# Uncharacterized protein (M0ZCE0) in Hordeum vulgare

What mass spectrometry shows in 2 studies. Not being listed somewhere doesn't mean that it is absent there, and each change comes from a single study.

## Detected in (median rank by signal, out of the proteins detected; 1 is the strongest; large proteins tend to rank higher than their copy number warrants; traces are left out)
- root | #660 of 1900 (1 study)
- shoot | #740 of 1800 (1 study)
- root tip | #1800 of 3900 (1 study)